**XI-1, Myosin-5, Arabidopsis thaliana**

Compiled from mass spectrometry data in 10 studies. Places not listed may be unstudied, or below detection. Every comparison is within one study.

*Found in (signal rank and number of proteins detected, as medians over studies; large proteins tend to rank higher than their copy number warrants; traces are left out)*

root [#1800 of 6100 (2 studies, 1500 to 2200)]
embryo [#1000 of 1900 (1 study)]
seed [#3800 of 7800 (1 study)]

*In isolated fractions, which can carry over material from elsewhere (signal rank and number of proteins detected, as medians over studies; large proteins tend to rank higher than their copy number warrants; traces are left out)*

seed, polysomes [#1400 of 5300 (1 study)]
seed, monosomes [#1700 of 6300 (1 study)]

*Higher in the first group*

seeds of Arabidopsis thaliana accession Cvi-0; imbibed (48 h) vs after-ripened seeds, monosomal fraction: 2.7-fold (n=3)

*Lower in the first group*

Arabidopsis thaliana plants; nitrogen starvation vs control with nitrogen, in atg5 knockout: 2.1-fold (n=4)
Arabidopsis thaliana plants; nitrogen starvation vs control with nitrogen, in atg7 knockout: 2.2-fold (n=4)

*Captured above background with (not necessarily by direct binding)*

anti-GFP pull-downs from leaves of adult Arabidopsis thaliana plants inoculated with Pseudomonas syringae pv. tomato DC3000 (HopZ1a); YFP-RH3 pull-down vs untransformed control, Pst DC3000 (HopZ1a) inoculated: quantified only in RH3 HopZ1a (n=3)
anti-HA immunoprecipitates from Arabidopsis thaliana seedlings; 3HA-FBW2 pull-down vs Col-0 control: quantified only in FBW2 bait (n=4)
anti-HA immunoprecipitates from Arabidopsis thaliana seedlings; 3HA-FBW2 pull-down in ago1-27 mutant vs Col-0 control: quantified only in FBW2 in ago1-27 (n=4)
click-enriched newly synthesized proteins from Arabidopsis thaliana seedlings; AHA-labelled click enrichment vs no-AHA control: 2.9-fold (n=4)
streptavidin pull-downs from biotin-treated rhm1-1 mutant seedlings expressing TurboID-YFP-LTI6b vs streptavidin pull-downs from biotin-treated rhm1-1 mutant seedlings without TurboID construct; TurboID-YFP-LTI6b pull-down vs untagged rhm1-1 background: 41-fold (n=3)